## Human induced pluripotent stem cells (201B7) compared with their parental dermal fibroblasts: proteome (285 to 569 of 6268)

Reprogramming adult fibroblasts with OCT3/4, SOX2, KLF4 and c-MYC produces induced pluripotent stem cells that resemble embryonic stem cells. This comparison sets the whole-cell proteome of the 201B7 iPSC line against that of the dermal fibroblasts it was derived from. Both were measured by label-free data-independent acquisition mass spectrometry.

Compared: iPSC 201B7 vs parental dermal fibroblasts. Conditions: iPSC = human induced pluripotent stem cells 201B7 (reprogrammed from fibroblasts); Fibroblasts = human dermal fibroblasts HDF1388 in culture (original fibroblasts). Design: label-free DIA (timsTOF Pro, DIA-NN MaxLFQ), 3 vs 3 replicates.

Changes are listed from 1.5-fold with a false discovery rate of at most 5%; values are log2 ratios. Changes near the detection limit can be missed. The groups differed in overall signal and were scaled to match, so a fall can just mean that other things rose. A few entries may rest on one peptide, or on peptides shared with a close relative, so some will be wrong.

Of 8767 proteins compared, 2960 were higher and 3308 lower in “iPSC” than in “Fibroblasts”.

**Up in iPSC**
SMARCA4: +3.5, 3/3 agree; MYEF2: +3.5, 3/3 agree; NASP: +3.5, 3/3 agree; DHRS13: +3.5, 3/3 agree; ETNK1: +3.5, 3/3 agree; LRBA: +3.4, 3/3 agree; TRIM24: +3.4, 3/3 agree; RIF1: +3.4, 3/3 agree; ZFP2: +3.4, 2/2 agree; ZNHIT3: +3.4, 3/3 agree; TDP2: +3.4, 3/3 agree; NPTX1: +3.4, 3/3 agree; HMGB3: +3.4, 3/3 agree; NSUN6: +3.4, 3/3 agree; STIP1: +3.4, 3/3 agree; OCIAD2: +3.3, 3/3 agree; MCM4: +3.3, 3/3 agree; RFXAP: +3.3, 3/3 agree; MDC1: +3.3, 3/3 agree; TONSL: +3.3, 3/3 agree; POLR3E: +3.3, 3/3 agree.
DHX34: +3.3, 3/3 agree; MSH2: +3.3, 3/3 agree; LGALS3BP: +3.3, 3/3 agree; KIF5C: +3.3, 3/3 agree; CHTF18: +3.2, 3/3 agree; ORC2: +3.2, 3/3 agree; MNT: +3.2, 3/3 agree; SAP30: +3.2, 3/3 agree; RBP1: +3.2, 3/3 agree; KIF22: +3.2, 3/3 agree; GINS2: +3.2, 3/3 agree; CCT6B: +3.2, 3/3 agree; SMARCC1: +3.2, 3/3 agree; AIF1L: +3.2, 3/3 agree; HDGFL3: +3.2, 3/3 agree; LUC7L: +3.2, 3/3 agree; HNRNPLL: +3.2, 3/3 agree; GASK1B: +3.2, 3/3 agree; AMBRA1: +3.2, 3/3 agree; RPRD1A: +3.1, 3/3 agree; USP11: +3.1, 3/3 agree.
SERPINB9: +3.1, 3/3 agree; KDM6A: +3.1, 3/3 agree; CHAC2: +3.1, 3/3 agree; EZH2: +3.1, 3/3 agree; HNRNPH1: +3.1, 3/3 agree; MSH3: +3.1, 3/3 agree; TACC3: +3.1, 3/3 agree; CHAF1A: +3.1, 3/3 agree; AASS: +3.1, 3/3 agree; ZMYM2: +3.1, 3/3 agree; CHEK2: +3.1, 3/3 agree; DENND1A: +3.1, 3/3 agree; PRIM2: +3.1, 3/3 agree; NCBP2AS2: +3.0, 3/3 agree; BRD7: +3.0, 3/3 agree; KIF2C: +3.0, 3/3 agree; CHEK1: +3.0, 3/3 agree; MSH6: +3.0, 3/3 agree; CCNT2: +3.0, 3/3 agree; KIFC1: +3.0, 3/3 agree; SCML2: +3.0, 3/3 agree.
USP22: +3.0, 3/3 agree; FKBP5: +3.0, 3/3 agree; CHAF1B: +3.0, 3/3 agree; OFD1: +3.0, 3/3 agree; NAA10: +3.0, 3/3 agree; HAPLN3: +3.0, 3/3 agree; CASP3: +3.0, 3/3 agree; RFC5: +2.9, 3/3 agree.

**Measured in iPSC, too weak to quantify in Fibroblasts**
MPST: 3/3 replicates; VAT1L: 3/3 replicates; NSUN5: 3/3 replicates; PPFIA3: 3/3 replicates; SLC35G2: 3/3 replicates; FLVCR1: 3/3 replicates; CHD7: 3/3 replicates; TPD52: 3/3 replicates; JARID2: 3/3 replicates; MAZ: 3/3 replicates; WDR62: 3/3 replicates; CDH3: 3/3 replicates.
SORL1: 3/3 replicates; LIN28B: 3/3 replicates; ADD2: 3/3 replicates; GPM6B: 3/3 replicates; SRF: 3/3 replicates; NLGN4X: 3/3 replicates; CGNL1: 3/3 replicates; KCNJ1: 3/3 replicates; FTHL17: 3/3 replicates; PCM1: 3/3 replicates; L1RE1: 3/3 replicates; PARD6B: 3/3 replicates.
COL23A1: 3/3 replicates; RBM4: 3/3 replicates; CALB1: 3/3 replicates; CLTCL1: 3/3 replicates; LCK: 3/3 replicates; EPHA1: 3/3 replicates; CENPU: 3/3 replicates; ZNF292: 3/3 replicates; LAD1: 3/3 replicates; CAMSAP3: 3/3 replicates; GNG10: 3/3 replicates; RHPN2: 3/3 replicates.
CGN: 3/3 replicates; POLR3F: 3/3 replicates; TERF1: 3/3 replicates; PSRC1: 3/3 replicates; MEX3A: 3/3 replicates; POU2F1: 3/3 replicates; ARRB2: 3/3 replicates; ARHGEF16: 3/3 replicates; DOC2B: 3/3 replicates; ADGRA3: 3/3 replicates; SKA3: 3/3 replicates; NCAPG2: 3/3 replicates.
ZNF706: 3/3 replicates; FANCD2: 3/3 replicates; TIMM17B: 3/3 replicates; GINS1: 3/3 replicates; CFHR5: 3/3 replicates; SLC25A21: 3/3 replicates; TDRP: 3/3 replicates; ARFGEF3: 3/3 replicates; MTPAP: 3/3 replicates; PTTG1: 3/3 replicates; CYTH2: 3/3 replicates; RTKN: 3/3 replicates.
SKA2: 3/3 replicates; CECR2: 3/3 replicates; NOL4: 3/3 replicates; SH3BP1: 3/3 replicates; NUSAP1: 3/3 replicates; IGSF1: 3/3 replicates; UGT8: 3/3 replicates; COL26A1: 3/3 replicates; PASK: 3/3 replicates; ARHGAP4: 3/3 replicates; RPS6KA1: 3/3 replicates.

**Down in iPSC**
SETD7: -5.1, 3/3 agree; FCGRT: -5.1, 2/2 agree; PTPA: -5.0, 3/3 agree; SEMA7A: -5.0, 2/2 agree; EPS8: -5.0, 3/3 agree; MSRA: -5.0, 3/3 agree; SIAE: -4.9, 3/3 agree; EGFR: -4.9, 3/3 agree; HLA-B: -4.9, 3/3 agree; GSTM3: -4.9, 3/3 agree; DAP: -4.9, 3/3 agree; EMILIN1: -4.8, 2/2 agree; CTSB: -4.8, 3/3 agree; SGCB: -4.8, 3/3 agree.
GYG1: -4.8, 3/3 agree; S100A10: -4.8, 3/3 agree; CACNA2D1: -4.8, 3/3 agree; PABPC4: -4.7, 3/3 agree; EIF4H: -4.7, 3/3 agree; NMI: -4.7, 3/3 agree; LMOD1: -4.7, 3/3 agree; EPS8L2: -4.7, 3/3 agree; SOD3: -4.6, 3/3 agree; RAB11FIP5: -4.6, 3/3 agree; MYO1B: -4.6, 3/3 agree; HSPG2: -4.6, 3/3 agree; RAB32: -4.5, 3/3 agree; NR3C1: -4.5, 3/3 agree.
PCOLCE: -4.5, 3/3 agree; LIMA1: -4.5, 3/3 agree; COL6A2: -4.5, 3/3 agree; DGKA: -4.4, 3/3 agree; ITGA3: -4.4, 3/3 agree; FYN: -4.4, 2/2 agree; PTX3: -4.4, 2/2 agree; ANXA4: -4.4, 3/3 agree; STOM: -4.3, 3/3 agree; DPP7: -4.3, 3/3 agree; VIM: -4.3, 3/3 agree; SLC27A1: -4.3, 3/3 agree; CAPN2: -4.3, 3/3 agree; KANK2: -4.3, 3/3 agree.
FLNC: -4.3, 3/3 agree; JUN: -4.3, 3/3 agree; PSMB9: -4.2, 3/3 agree; P4HA1: -4.2, 3/3 agree; MAP1A: -4.2, 3/3 agree; SLC25A37: -4.2, 3/3 agree; PIK3R1: -4.2, 3/3 agree; SGCE: -4.2, 3/3 agree; CDC25A: -4.1, 3/3 agree; CMTM6: -4.1, 3/3 agree; THBS2: -4.1, 3/3 agree; RANBP3: -4.1, 3/3 agree; MYO1D: -4.1, 3/3 agree; PPIC: -4.1, 3/3 agree.
GBE1: -4.1, 3/3 agree; NID2: -4.0, 3/3 agree; PALLD: -4.0, 3/3 agree; BIN1: -4.0, 3/3 agree; HLA-E: -4.0, 3/3 agree; CFL2: -4.0, 3/3 agree; MAP3K20: -4.0, 3/3 agree; WIPF1: -4.0, 3/3 agree; ENDOD1: -4.0, 3/3 agree; STEAP1: -4.0, 3/3 agree; DUT: -3.9, 3/3 agree; JPH4: -3.9, 3/3 agree; GATD1: -3.9, 3/3 agree; ITGA2: -3.9, 3/3 agree.
SEPSECS: -3.9, 3/3 agree.

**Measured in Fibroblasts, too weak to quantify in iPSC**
COL2A1: 3/3 replicates; PODN: 3/3 replicates; COL16A1: 3/3 replicates; WNK1: 3/3 replicates; NEGR1: 3/3 replicates; RAB26: 3/3 replicates; CTHRC1: 3/3 replicates; TGFBR3: 3/3 replicates; ACOT9: 3/3 replicates; CALHM2: 3/3 replicates; CDKN2C: 3/3 replicates; CERCAM: 3/3 replicates; MDFIC: 3/3 replicates; RIPK3: 3/3 replicates; STS: 3/3 replicates; SERPINE1: 3/3 replicates; DPYD: 3/3 replicates; LAMA4: 3/3 replicates; CDH11: 3/3 replicates; CYP1B1: 3/3 replicates.
GREM2: 3/3 replicates; ZHX1: 3/3 replicates; FAM180A: 3/3 replicates; ITGA4: 3/3 replicates; ERAP2: 3/3 replicates; CES1: 3/3 replicates; CCDC154: 3/3 replicates; CAPS: 3/3 replicates; LUM: 3/3 replicates; CHST13: 3/3 replicates; CAVIN2: 3/3 replicates; EVPLL: 3/3 replicates; ZNF547: 3/3 replicates; TIMP3: 3/3 replicates; UBA7: 3/3 replicates; RUFY2: 3/3 replicates; SLC12A3: 3/3 replicates; LRRIQ1: 3/3 replicates; ALCAM: 3/3 replicates; PRSS23: 3/3 replicates.
GBP1: 3/3 replicates; MFAP5: 3/3 replicates; IGFBP5: 3/3 replicates; LPAR1: 3/3 replicates; COL5A2: 3/3 replicates; GBP2: 3/3 replicates; CLIC2: 3/3 replicates; ITGA8: 3/3 replicates; PRNP: 3/3 replicates; ANTXR2: 3/3 replicates; PRKG1: 3/3 replicates; SERPINB8: 3/3 replicates; TOM1L2: 3/3 replicates; COL8A1: 3/3 replicates; STXBP5: 3/3 replicates; AOPEP: 3/3 replicates; TNXB: 3/3 replicates; ODAD3: 3/3 replicates; COLEC12: 3/3 replicates; LAYN: 3/3 replicates.
TMOD2: 3/3 replicates; PRRX1: 3/3 replicates; DNASE1L1: 3/3 replicates; HTATIP2: 3/3 replicates; PGAM4: 3/3 replicates; PDGFRA: 3/3 replicates; TRIM47: 3/3 replicates; MRGPRF: 3/3 replicates; DNAH10: 3/3 replicates; TRIM10: 3/3 replicates; VWF: 3/3 replicates; CASP4: 3/3 replicates.